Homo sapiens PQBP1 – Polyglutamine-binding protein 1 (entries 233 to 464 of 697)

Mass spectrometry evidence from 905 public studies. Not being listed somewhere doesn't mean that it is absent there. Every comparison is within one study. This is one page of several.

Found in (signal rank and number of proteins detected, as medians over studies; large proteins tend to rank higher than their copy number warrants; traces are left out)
* BT-549 cells	#2100 of 5900 (4 studies, 1600 to 4200)
* brain organoids (Homo sapiens with Oropouche virus)	#2000 of 5200 (1 study)
* MCF-7 cells	#1900 of 4800 (28 studies, middle half 1500 to 2300)
* HK-2 cells (Homo sapiens with Severe acute respiratory syndrome coronavirus 2)	#1800 of 4300 (1 study)
* RC-K8 cells	#2400 of 7800 (1 study)
* head and neck squamous cell carcinoma tumor	#2600 of 9200 (1 study)
* CD3+ T cells	#1500 of 3100 (1 study)
* CD8+ T cells	#1400 of 2600 (1 study)
* OCI-Ly1 cells	#2500 of 7900 (1 study)
* H1688 cells	#1300 of 2200 (1 study)
* SU.86.86 cells	#2500 of 7900 (1 study)
* PEER cells	#1600 of 3400 (1 study)
* 143B cells	#1900 of 4500 (1 study)
* fibroblasts	#2300 of 6800 (5 studies, 1200 to 4100)
* MKN cells	#1300 of 2200 (1 study)
* mammary epithelial and breast cancer cell lines	#1900 of 4300 (1 study)
* GP2d cells	#2200 of 6200 (1 study)
* ACHN cells	#1700 of 3400 (1 study)
* LM3 cells	#2100 of 5300 (1 study)
* iPSC-derived cortical neurons	#2100 of 5500 (2 studies, 1600 to 2600)
* SaOS-2 cells	#2100 of 5400 (2 studies, 1100 to 3100)
* iPSC-derived endothelial cells	#2400 of 6700 (1 study)
* H1792 cells	#1500 of 2900 (1 study)
* monocytes	#1800 of 3900 (1 study)
* memory T cells	#2100 of 5500 (1 study)
* pluripotent stem cells	#2200 of 5600 (1 study)
* HSB-2 cells	#1700 of 3300 (1 study)
* SK-N-SH cells	#1700 of 3300 (1 study)
* MOLM-13 cells	#2500 of 7600 (2 studies, 1600 to 3400)
* osteosarcoma cells	#2400 of 7100 (1 study)
* primary hepatocytes	#2100 of 5400 (2 studies, 1800 to 2500)
* SKOV3-IP1 cells	#2300 of 6300 (1 study)
* MOLT-4 cells	#2200 of 5600 (2 studies, 1900 to 2500)
* LGG275 astrocytoma cells	#2100 of 5300 (1 study)
* HCT116 cells	#2200 of 5400 (32 studies, middle half 1700 to 2900)
* H1299 cells	#2600 of 7500 (2 studies, 2200 to 2900)
* P12-ICHIKAWA cells	#1700 of 3300 (1 study)
* RKO cells	#2200 of 5200 (7 studies, 1400 to 2700)
* SK-MEL-28 cells	#2500 of 7000 (2 studies, 1700 to 3300)
* aortic smooth muscle cells	#2200 of 5300 (1 study)
* peripheral blood leukocytes	#1900 of 4100 (1 study)
* urinary bladder	#2000 of 4600 (1 study)
* THP-1 cells	#2300 of 5900 (12 studies, middle half 1300 to 2700)
* SK-N-SH cells (Homo sapiens with Japanese encephalitis virus)	#1700 of 3200 (1 study)
* iPSC-derived astrocytes (Homo sapiens with JC polyomavirus)	#2600 of 7600 (1 study)
* thymus	#1700 of 3100 (1 study)
* teratoma	#1800 of 3400 (1 study)
* iPSC-derived podocytes	#1800 of 3400 (1 study)
* neural stem cells	#2800 of 8400 (2 studies, 2700 to 2800)
* fibroblasts (Homo sapiens with Murine respirovirus)	#2600 of 7300 (1 study)
* neural stem cell spheroids	#1600 of 2600 (1 study)
* CD34+ bone marrow cells	#1900 of 4100 (1 study)
* A549-ACE2 cells (Homo sapiens with Severe acute respiratory syndrome-related coronavirus)	#2300 of 5700 (1 study)
* MDA-MB-231 cells	#2100 of 4800 (28 studies, middle half 1800 to 2500)
* T cells	#1900 of 3900 (4 studies, 1100 to 2200)
* DKFZ-BT40 cells	#2300 of 5600 (1 study)
* Huh7 cells (Homo sapiens with MERS coronavirus)	#2500 of 6900 (1 study)
* SK-N-SH cells (Homo sapiens with West Nile virus)	#1700 of 3200 (1 study)
* A549 cells (Homo sapiens with Simian adenovirus Y25 with Severe acute respiratory syndrome coronavirus 2)	#2500 of 6400 (1 study)
* SD-1 cells	#2300 of 5700 (1 study)
* tumor pericytes	#2300 of 5600 (1 study)
* MEL202 R625G-DEG cells	#2800 of 7900 (1 study)
* Huh7 cells (Homo sapiens with Severe acute respiratory syndrome coronavirus 2)	#2400 of 5900 (2 studies, 1900 to 2900)
* kidney organoids	#1900 of 3800 (2 studies, 1200 to 2700)
* brainstem organoids	#1700 of 3000 (1 study)
* RS4;11 cells	#2400 of 5800 (1 study)
* 1BR3-hTERT cells	#2700 of 7400 (1 study)
* microglia	#2700 of 7200 (1 study)
* NCI-H1650 cells	#1800 of 3300 (1 study)
* coronary artery endothelial cells	#2200 of 4800 (2 studies, 2000 to 2300)
* mesenchymal stem cells	#2600 of 6900 (2 studies, 1400 to 3800)
* LNCaP AI cells	#2600 of 6700 (1 study)
* CD34+ hematopoietic stem/progenitor cells	#2600 of 7000 (1 study)
* A549-ACE2 cells	#2400 of 5700 (3 studies, 2400 to 2500)
* A549-ACE2 cells (Homo sapiens with Severe acute respiratory syndrome coronavirus 2)	#2400 of 5700 (3 studies, 2400 to 2500)
* SET-2 cells	#2400 of 5900 (1 study)
* SiHa cells (Homo sapiens with Human papillomavirus type 16)	#2000 of 3900 (1 study)
* pancreas	#2300 of 5400 (4 studies, 1300 to 4100)
* LNCaP cells	#2500 of 6300 (4 studies, 1300 to 4200)
* OVCAR-8 cells	#2500 of 6300 (2 studies, 1700 to 3400)
* umbilical vein endothelial cells	#2400 of 5900 (3 studies, 1300 to 3500)
* LPS141 cells	#2600 of 6600 (1 study)
* pancreatic neuroendocrine neoplasm	#2700 of 7000 (1 study)
* SW1990 cells	#2700 of 7000 (1 study)
* WaGa cells (Homo sapiens with Merkel cell polyomavirus)	#2100 of 4200 (1 study)
* MOLT-16 cells	#1900 of 3400 (1 study)
* keratinocytes	#2100 of 4100 (4 studies, 1400 to 2600)
* KYSE-270 cells	#2900 of 8300 (1 study)
* activated CD4+ T cells	#1900 of 3400 (1 study)
* glioblastoma cells	#2700 of 7200 (3 studies, 1400 to 5200)
* 293T cells (Homo sapiens with Severe acute respiratory syndrome coronavirus 2)	#2800 of 7600 (1 study)
* KCNR cells	#3000 of 8700 (1 study)
* 293T cells	#2800 of 7600 (1 study)
* stem cell-derived cerebral organoids	#2400 of 5600 (1 study)
* OCI-AML2 cells	#2200 of 4400 (2 studies, 1600 to 2700)
* ovarian tumor	#2800 of 7300 (3 studies, 1200 to 3300)
* AML blasts	#2500 of 5800 (2 studies, 1900 to 3000)
* HT-1080 cells	#3000 of 8200 (3 studies, 1900 to 3900)
* AGS cells	#2400 of 5300 (3 studies, 1300 to 2700)
* naive T cells	#2400 of 5400 (1 study)
* H226 cells	#1800 of 3100 (1 study)
* SUIT-2 cells	#1600 of 2500 (1 study)
* peripheral blood mononuclear cells	#2600 of 6100 (4 studies, 880 to 3900)
* RD cells (Homo sapiens with Enterovirus A71)	#1700 of 2600 (1 study)
* NUGC-4 cells	#1600 of 2300 (1 study)
* iPSC-derived neural cells	#3000 of 8300 (1 study)
* SNU-423 cells	#2700 of 6600 (1 study)
* HFE145 cells	#1600 of 2400 (1 study)
* giant cell tumor of bone cells	#2800 of 7000 (1 study)
* epidermis	#1700 of 2600 (1 study)
* SIG-M5 cells	#2500 of 5800 (1 study)
* colon	#2200 of 4400 (3 studies, 1000 to 3300)
* TT cells	#3000 of 8100 (1 study)
* MKL-1 cells (Homo sapiens with Merkel cell polyomavirus)	#2100 of 3900 (1 study)
* H1975 cells	#1800 of 3000 (1 study)
* MAST109 cells	#3100 of 8700 (1 study)
* RPE1 cells	#2200 of 4200 (2 studies, 1700 to 2600)
* cancer cell lines	#2800 of 6900 (2 studies, 2000 to 3600)
* DKFZ-BT66 cells	#2500 of 5700 (1 study)
* SW480 and SW620 cells	#2000 of 3700 (1 study)
* Expi293F cells	#2000 of 3400 (1 study)
* PLB-985 cells	#2600 of 5900 (1 study)
* UM-UC-3 cells	#2400 of 5200 (1 study)
* articular chondrocytes	#2900 of 7200 (1 study)
* MDA-MB-468 cells	#2500 of 5400 (4 studies, 1500 to 5100)
* NCI-H838 cells	#1900 of 3100 (1 study)
* A549 cells (Homo sapiens with Influenza B virus)	#2500 of 5300 (1 study)
* CD4+CCR6+ T cells	#2400 of 5000 (1 study)
* RMG-1 cells	#1700 of 2500 (1 study)
* Hep3B2.1-7 cells	#2800 of 6600 (1 study)
* intestinal organoid monolayers (Homo sapiens with microbial community)	#2700 of 6300 (1 study)
* NB4 cells	#2400 of 4900 (2 studies)
* 2-cell embryo	#2700 of 6100 (1 study)
* hTERT RPE-1 cells	#3000 of 7800 (2 studies, 2000 to 4000)
* bone marrow plasma cells	#2400 of 4900 (2 studies, 2000 to 2800)
* induced regulatory T cells	#2000 of 3500 (1 study)
* H4 neuroglioma cells	#2000 of 3500 (1 study)
* low-grade serous ovarian carcinoma cell lines	#2500 of 5500 (1 study)
* transplanted colon organoids	#2800 of 6700 (1 study)
* COR-L24 cells	#3200 of 8500 (1 study)
* trophectoderm stem cells	#1900 of 3000 (1 study)
* JeKo-1 cells	#2600 of 5500 (1 study)
* patient-derived glioblastoma cells	#2200 of 4100 (1 study)
* Mast97 cells	#3300 of 8700 (1 study)
* hESC-derived organoids	#3000 of 7200 (1 study)
* JJN-3 cells	#3200 of 8400 (1 study)
* pericytes	#2800 of 6500 (1 study)
* skin fibroblasts	#2300 of 4500 (4 studies, 1300 to 2700)
* NCI-H929 cells	#3200 of 8500 (1 study)
* WM239A cells	#3000 of 7200 (1 study)
* cancer-associated fibroblasts	#2900 of 6700 (2 studies, 2600 to 3200)
* Kasumi-1 cells	#2500 of 5000 (2 studies, 2200 to 2800)
* SU-DIPGXIII cells	#1800 of 2600 (1 study)
* Mono-Mac-6 cells	#2700 of 6000 (1 study)
* KG-1a cells	#2700 of 6000 (1 study)
* NCI-H1975 cells	#2600 of 5500 (2 studies, 1600 to 3600)
* RCC4 cells	#2800 of 6300 (1 study)
* PL-21 cells	#2700 of 5700 (1 study)
* T2 cells	#2400 of 4700 (1 study)
* iPSC-derived astrocytes	#3000 of 6900 (3 studies, 1200 to 3000)
* U251 cells	#2600 of 5400 (3 studies, 2200 to 3300)
* dentate gyrus	#2500 of 4900 (1 study)
* A549 cells (Homo sapiens with Human adenovirus C serotype 5)	#2700 of 5600 (1 study)
* OCI-AML5 cells	#2800 of 5900 (1 study)
* HEL92.1.7 cells	#2800 of 5800 (1 study)
* ERα-CALUX cells	#2500 of 4700 (1 study)
* Ewing sarcoma xenograft tumors (Homo sapiens with Mus musculus)	#2700 of 5600 (1 study)
* TIG-3 cells	#3000 of 6700 (1 study)
* prostate cancer organoids	#3100 of 7100 (1 study)
* iPSC-derived cardioids	#2500 of 4600 (1 study)
* fibroblasts (Homo sapiens with human cytomegalovirus)	#3000 of 6600 (1 study)
* induced neurons	#3200 of 7600 (3 studies, 1800 to 3600)
* SK-N-SH cells (Homo sapiens with Severe acute respiratory syndrome coronavirus 2)	#2500 of 4600 (1 study)
* HL-60 cells	#2800 of 5800 (2 studies, 2200 to 3400)
* HFF-1 cells	#2700 of 5400 (3 studies, 2300 to 3000)
* pheochromocytoma cells	#2200 of 3600 (1 study)
* iPSC-derived cardiomyocyte differentiation culture	#2500 of 4400 (1 study)
* dermal fibroblasts	#2900 of 6100 (4 studies, 820 to 3800)
* colorectal tumor	#3400 of 8000 (2 studies, 2800 to 3900)
* bone marrow mesenchymal progenitor cells	#2200 of 3500 (1 study)
* CuFi-5 cells	#2300 of 3700 (1 study)
* Caco-2 cells (Homo sapiens with Severe acute respiratory syndrome coronavirus 2)	#2700 of 5100 (4 studies, 1800 to 3600)
* NCI-H1568 cells	#3200 of 7200 (1 study)
* brain microvascular endothelial cells	#2600 of 4900 (5 studies, 2100 to 2800)
* lung tumor	#3100 of 6800 (2 studies, 2000 to 4200)
* 92-1 cells	#2000 of 2900 (1 study)
* adrenal gland	#3100 of 6900 (2 studies, 3100 to 3200)
* PeTa cells	#2300 of 3700 (1 study)
* AsPC-1 cells	#2800 of 5300 (2 studies, 2500 to 3000)
* cortical organoids	#2600 of 4900 (3 studies, 2500 to 3100)
* TEX cells	#3100 of 6800 (1 study)
* nasal epithelium ALI culture	#2500 of 4300 (1 study)
* lentoid bodies	#3500 of 8700 (1 study)
* RPTEC/TERT1 cells	#2400 of 4000 (1 study)
* epidermis of skin equivalent	#2300 of 3700 (1 study)
* ME-1 cells	#2900 of 5800 (1 study)
* HBEC3-KT cells	#2600 of 4600 (1 study)
* monocyte-derived macrophages	#2700 of 5000 (4 studies, 1500 to 3600)
* Calu-3 cells	#3300 of 7400 (2 studies, 2900 to 3700)
* glioma stem cells	#3500 of 8500 (2 studies, 2100 to 4900)
* NCI-H2030 cells	#2900 of 5600 (2 studies, 2800 to 2900)
* ARPE-19 cells	#3100 of 6600 (2 studies, 2100 to 4200)
* LM2 cells	#3300 of 7400 (1 study)
* KG-1 cells	#3000 of 6000 (1 study)
* iPSC-derived myoblasts	#2900 of 5700 (1 study)
* acute myeloid leukemia cells	#2500 of 4300 (1 study)
* A549 cells (Homo sapiens with Influenza A virus)	#3300 of 7100 (4 studies, 2000 to 4500)
* C-28/I2 cells	#2400 of 3800 (1 study)
* glioblastoma primary cells	#2200 of 3200 (1 study)
* nasal epithelium ALI culture (Homo sapiens with Severe acute respiratory syndrome coronavirus 2)	#2600 of 4300 (1 study)
* A673 cells	#3000 of 5900 (2 studies, 2500 to 3600)
* OE19 cells	#2200 of 3200 (1 study)
* Caco-2 cells	#2800 of 4900 (4 studies, 2000 to 3600)
* SEM cells	#3600 of 8100 (1 study)
* mammary xenograft tumor (Homo sapiens with Mus musculus)	#3600 of 8100 (1 study)
* HaCaT cells (Homo sapiens with Human alphaherpesvirus 1)	#3000 of 5800 (1 study)
* SK-HEP-1 cells	#2400 of 3600 (1 study)
* fibroblasts (Homo sapiens with Human betaherpesvirus 5)	#3300 of 6900 (1 study)
* bone marrow mesenchymal stem cells	#3300 of 7100 (1 study)
* dental pulp stem cells	#2600 of 4400 (1 study)
* luminal progenitor cells	#3100 of 5800 (1 study)
* metastatic pancreatic ductal adenocarcinoma tumor	#3400 of 7000 (1 study)
* colon goblet cells	#3300 of 6800 (1 study)
* ovarian clear cell carcinoma cells	#3200 of 6100 (1 study)
* Calu-3 cells (Homo sapiens with Severe acute respiratory syndrome coronavirus 2)	#3500 of 7400 (3 studies, 2900 to 3900)
* foreskin fibroblasts	#3400 of 7200 (1 study)
* BT-20 cells	#3700 of 8100 (1 study)
* jejunal enterocytes	#3200 of 6200 (1 study)
* HFFF2 cells (Homo sapiens with Human betaherpesvirus 5)	#3400 of 6800 (1 study)
* paraganglioma	#2400 of 3500 (1 study)
* OKF6/TERT1 cells	#2600 of 4100 (1 study)
* A-498 cells	#3000 of 5300 (2 studies, 2000 to 4000)